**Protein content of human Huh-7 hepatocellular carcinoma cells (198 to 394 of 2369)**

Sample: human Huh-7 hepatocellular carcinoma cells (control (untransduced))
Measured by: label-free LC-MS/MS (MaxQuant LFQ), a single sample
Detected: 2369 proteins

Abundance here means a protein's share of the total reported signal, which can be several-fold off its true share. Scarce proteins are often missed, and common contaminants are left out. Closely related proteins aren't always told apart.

ATAD3A (ATPase family AAA domain-containing protein 3A): 0.11%; ILF3 (Interleukin enhancer-binding factor 3): 0.11%; YWHAZ (14-3-3 protein zeta/delta): 0.1%; SDHA (Succinate dehydrogenase [ubiquinone] flavoprotein subunit, mitochondrial): 0.1%; PABPC1 (Polyadenylate-binding protein 1): 0.1%; COPA (Coatomer subunit alpha): 0.1%; GPC3 (Glypican-3): 0.1%; PFN1 (Profilin-1): 0.1%; RPS2 (Small ribosomal subunit protein uS5): 0.1%; PDIA4 (Protein disulfide-isomerase A4): 0.099%; RPS9 (Small ribosomal subunit protein uS4): 0.099%; RPL13A (Large ribosomal subunit protein uL13): 0.098%.
RPS18 (Small ribosomal subunit protein uS13): 0.098%; CALR (Calreticulin): 0.097%; TPM4 (Tropomyosin alpha-4 chain): 0.096%; MIA3 (Transport and Golgi organization protein 1 homolog): 0.095%; RPL15 (Large ribosomal subunit protein eL15): 0.094%; OSBP (Oxysterol-binding protein 1): 0.094%; HADHB (Trifunctional enzyme subunit beta, mitochondrial): 0.093%; HSD17B4 (Peroxisomal multifunctional enzyme type 2): 0.093%; RBMX (RNA-binding motif protein, X chromosome): 0.093%; RPS11 (Small ribosomal subunit protein uS17): 0.092%; PSMD2 (26S proteasome non-ATPase regulatory subunit 2): 0.092%; FDFT1 (Squalene synthase): 0.092%.
NSF (Vesicle-fusing ATPase): 0.091%; NUP210 (Nuclear pore membrane glycoprotein 210): 0.091%; EIF3A (Eukaryotic translation initiation factor 3 subunit A): 0.091%; TMEM109 (Voltage-gated monoatomic cation channel TMEM109): 0.091%; ACSL3 (Fatty acid CoA ligase Acsl3): 0.091%; MCM7 (DNA replication licensing factor MCM7): 0.09%; RPL19 (Large ribosomal subunit protein eL19): 0.09%; ACTN1 (Alpha-actinin-1): 0.089%; RPL18A (Large ribosomal subunit protein eL20): 0.089%; PSMD7 (26S proteasome non-ATPase regulatory subunit 7): 0.088%; RPL13 (Large ribosomal subunit protein eL13): 0.088%; RPL27 (Large ribosomal subunit protein eL27): 0.088%.
RAB10 (Ras-related protein Rab-10): 0.088%; NDUFS1 (NADH-ubiquinone oxidoreductase 75 kDa subunit, mitochondrial): 0.088%; PRXL2A (Peroxiredoxin-like 2A): 0.088%; COPB2 (Coatomer subunit beta'): 0.087%; LDHA (L-lactate dehydrogenase A chain): 0.087%; SLC25A13 (Electrogenic aspartate/glutamate antiporter SLC25A13, mitochondrial): 0.087%; CAND1 (Cullin-associated NEDD8-dissociated protein 1): 0.087%; EPRS1 (Bifunctional glutamate/proline--tRNA ligase): 0.086%; VIL1 (Villin-1): 0.086%; NONO (Non-POU domain-containing octamer-binding protein): 0.086%; NOMO3 (BOS complex subunit NOMO3): 0.086%; IQGAP1 (Ras GTPase-activating-like protein IQGAP1): 0.086%.
ZMPSTE24 (CAAX prenyl protease 1 homolog): 0.086%; SEC63 (Translocation protein SEC63 homolog): 0.085%; SERPINH1 (Serpin H1): 0.085%; PPP2R1A (Serine/threonine-protein phosphatase 2A 65 kDa regulatory subunit A alpha isoform): 0.084%; PRPF8 (Pre-mRNA-processing-splicing factor 8): 0.084%; SLC39A14 (Metal cation symporter ZIP14): 0.083%; EPHX1 (Epoxide hydrolase 1): 0.083%; SLC25A1 (Tricarboxylate transport protein, mitochondrial): 0.082%; CYB5A (Cytochrome b5): 0.082%; DBN1 (Drebrin): 0.082%; FBL (rRNA 2'-O-methyltransferase fibrillarin): 0.082%; RPS6KA3 (Ribosomal protein S6 kinase alpha-3): 0.081%.
ALDH1A1 (Aldehyde dehydrogenase 1A1): 0.081%; PPIB (Peptidyl-prolyl cis-trans isomerase B): 0.081%; DDX17 (Probable ATP-dependent RNA helicase DDX17): 0.081%; UGGT1 (UDP-glucose:glycoprotein glucosyltransferase 1): 0.08%; RPL11 (Large ribosomal subunit protein uL5): 0.079%; STOM (Stomatin): 0.079%; H1-1 (Histone H1.1): 0.077%; EIF5A (Eukaryotic translation initiation factor 5A-1): 0.077%; HSPA6 (Heat shock 70 kDa protein 6): 0.077%; CHCHD3 (MICOS complex subunit MIC19): 0.076%; COX6C (Cytochrome c oxidase subunit 6C): 0.076%; SEC61A1 (Protein transport protein Sec61 subunit alpha isoform 1): 0.076%.
MGST1 (Microsomal glutathione S-transferase 1): 0.076%; REEP6 (Receptor expression-enhancing protein 6): 0.076%; SSR4 (Translocon-associated protein subunit delta): 0.075%; ATP1B3 (Sodium/potassium-transporting ATPase subunit beta-3): 0.075%; NHERF1 (Na(+)/H(+) exchange regulatory cofactor NHE-RF1): 0.074%; SF3B1 (Splicing factor 3B subunit 1): 0.074%; GNAS (Guanine nucleotide-binding protein G(s) subunit alpha isoforms short): 0.074%; DDX3X (ATP-dependent RNA helicase DDX3X): 0.074%; RACK1 (Small ribosomal subunit protein RACK1): 0.074%; HSPE1 (10 kDa heat shock protein, mitochondrial): 0.074%; RPL10 (Large ribosomal subunit protein uL16): 0.074%; ERLIN2 (Erlin-2): 0.073%.
HM13 (Signal peptide peptidase): 0.073%; KHDRBS1 (KH domain-containing, RNA-binding, signal transduction-associated protein 1): 0.073%; MCM4 (DNA replication licensing factor MCM4): 0.073%; MLEC (Malectin): 0.073%; TMED2 (Transmembrane emp24 domain-containing protein 2): 0.073%; PCYOX1 (Prenylcysteine oxidase 1): 0.071%; SND1 (Staphylococcal nuclease domain-containing protein 1): 0.071%; ACLY (ATP-citrate synthase): 0.071%; CBX3 (Chromobox protein homolog 3): 0.07%; TMX2 (Thioredoxin-related transmembrane protein 2): 0.07%; NDUFS2 (NADH dehydrogenase [ubiquinone] iron-sulfur protein 2, mitochondrial): 0.07%; HACD3 (Very-long-chain (3R)-3-hydroxyacyl-CoA dehydratase 3): 0.07%.
TXN (Thioredoxin): 0.07%; PDCD6IP (Programmed cell death 6-interacting protein): 0.07%; RPS6 (Small ribosomal subunit protein eS6): 0.07%; MAN1A1 (Mannosyl-oligosaccharide 1,2-alpha-mannosidase IA): 0.07%; RPS19 (Small ribosomal subunit protein eS19): 0.069%; VCL (Vinculin): 0.069%; NDUFS3 (NADH dehydrogenase [ubiquinone] iron-sulfur protein 3, mitochondrial): 0.069%; ACTA1 (Actin, alpha skeletal muscle): 0.068%; TUBB (Tubulin beta chain): 0.068%; STT3B (Dolichyl-diphosphooligosaccharide--protein glycosyltransferase subunit STT3B): 0.068%; ICAM1 (Intercellular adhesion molecule 1): 0.068%; IPO5 (Importin-5): 0.068%.
CTTN (Src substrate cortactin): 0.068%; SEC31A (Protein transport protein Sec31A): 0.068%; CDH17 (Cadherin-17): 0.068%; PGRMC1 (Membrane-associated progesterone receptor component 1): 0.068%; RPS8 (Small ribosomal subunit protein eS8): 0.068%; RPL17 (Large ribosomal subunit protein uL22): 0.068%; CTSD (Cathepsin D): 0.067%; TPI1 (Triosephosphate isomerase): 0.067%; LMAN2 (Vesicular integral-membrane protein VIP36): 0.067%; RPL23A (Large ribosomal subunit protein uL23): 0.067%; RPL12 (Large ribosomal subunit protein uL11): 0.067%; ABCD3 (ATP-binding cassette sub-family D member 3): 0.066%.
MCM6 (DNA replication licensing factor MCM6): 0.066%; EIF4G1 (Eukaryotic translation initiation factor 4 gamma 1): 0.066%; MAOB (Amine oxidase [flavin-containing] B): 0.066%; RPS10 (Small ribosomal subunit protein eS10): 0.065%; TMX1 (Thioredoxin-related transmembrane protein 1): 0.065%; ARF1 (ADP-ribosylation factor 1): 0.065%; PLS3 (Plastin-3): 0.065%; RPS7 (Small ribosomal subunit protein eS7): 0.065%; TMEM43 (Transmembrane protein 43): 0.065%; ITGA6 (Integrin alpha-6): 0.065%; SACM1L (Phosphatidylinositol-3-phosphatase SAC1): 0.065%; MCM2 (DNA replication licensing factor MCM2): 0.064%.
ATP5PF (ATP synthase peripheral stalk subunit F6, mitochondrial): 0.064%; TOMM40 (Mitochondrial import receptor subunit TOM40 homolog): 0.064%; CKB (Creatine kinase B-type): 0.064%; RAC1 (Ras-related C3 botulinum toxin substrate 1): 0.063%; PLIN2 (Perilipin-2): 0.063%; NCLN (BOS complex subunit NCLN): 0.063%; SNRNP200 (U5 small nuclear ribonucleoprotein 200 kDa helicase): 0.063%; FAF2 (FAS-associated factor 2): 0.063%; ERGIC1 (Endoplasmic reticulum-Golgi intermediate compartment protein 1): 0.063%; MCM3 (DNA replication licensing factor MCM3): 0.063%; MTTP (Microsomal triglyceride transfer protein large subunit): 0.062%; RPS13 (Small ribosomal subunit protein uS15): 0.062%.
TPD52L2 (Tumor protein D54): 0.061%; EGFR (Epidermal growth factor receptor): 0.061%; HMGB1 (High mobility group protein B1): 0.061%; YBX1 (Y-box-binding protein 1): 0.061%; RPL31 (Large ribosomal subunit protein eL31): 0.06%; RPL35A (Large ribosomal subunit protein eL33): 0.06%; SEC22B (Vesicle-trafficking protein SEC22b): 0.06%; P4HA1 (Prolyl 4-hydroxylase subunit alpha-1): 0.06%; IDH1 (Isocitrate dehydrogenase [NADP] cytoplasmic): 0.06%; FLNB (Filamin-B): 0.06%; NUDC (Nuclear migration protein nudC): 0.059%; RDH11 (Retinol dehydrogenase 11): 0.059%.
C1QBP (Complement component 1 Q subcomponent-binding protein, mitochondrial): 0.059%; NOP56 (Nucleolar protein 56): 0.059%; AARS1 (Alanine--tRNA ligase, cytoplasmic): 0.059%; RUVBL1 (RuvB-like 1): 0.059%; COPB1 (Coatomer subunit beta): 0.059%; PTPRF (Receptor-type tyrosine-protein phosphatase F): 0.058%; CLPTM1 (Putative lipid scramblase CLPTM1): 0.058%; NUP155 (Nuclear pore complex protein Nup155): 0.058%; NSDHL (Sterol-4-alpha-carboxylate 3-dehydrogenase, decarboxylating): 0.058%; NDUFA9 (NADH dehydrogenase [ubiquinone] 1 alpha subcomplex subunit 9, mitochondrial): 0.058%; TMED9 (Transmembrane emp24 domain-containing protein 9): 0.058%; XPO1 (Exportin-1): 0.058%.
IARS1 (Isoleucine--tRNA ligase, cytoplasmic): 0.058%; REEP5 (Receptor expression-enhancing protein 5): 0.057%; HNRNPD (Heterogeneous nuclear ribonucleoprotein D0): 0.057%; HYOU1 (Hypoxia up-regulated protein 1): 0.057%; LRP1 (Prolow-density lipoprotein receptor-related protein 1): 0.057%; TOMM70 (Mitochondrial import receptor subunit TOM70): 0.057%; RALY (RNA-binding protein Raly): 0.057%; FEN1 (Flap endonuclease 1): 0.057%; GLUD1 (Glutamate dehydrogenase 1, mitochondrial): 0.056%; SF3A1 (Splicing factor 3A subunit 1): 0.056%; TOMM22 (Mitochondrial import receptor subunit TOM22 homolog): 0.056%; LETM1 (Mitochondrial proton/calcium exchanger protein): 0.056%.
RPS20 (Small ribosomal subunit protein uS10): 0.056%; NDUFA8 (NADH dehydrogenase [ubiquinone] 1 alpha subcomplex subunit 8): 0.056%; SLC2A1 (Solute carrier family 2, facilitated glucose transporter member 1): 0.056%; CYC1 (Cytochrome c1, heme protein, mitochondrial): 0.055%; RPS15A (Small ribosomal subunit protein uS8): 0.055%; CALU (Calumenin): 0.055%; RPL32 (Large ribosomal subunit protein eL32): 0.055%; ASGR1 (Asialoglycoprotein receptor 1): 0.055%; RPSA (Small ribosomal subunit protein uS2): 0.055%; EIF3B (Eukaryotic translation initiation factor 3 subunit B): 0.054%; RPS16 (Small ribosomal subunit protein uS9): 0.054%; GLG1 (Golgi apparatus protein 1): 0.054%.
ALDH18A1 (Delta-1-pyrroline-5-carboxylate synthase): 0.054%; RPL23 (Large ribosomal subunit protein uL14): 0.054%; OPA1 (Dynamin-like GTPase OPA1, mitochondrial): 0.054%; MACROH2A1 (Core histone macro-H2A.1): 0.054%; COPG1 (Coatomer subunit gamma-1): 0.053%.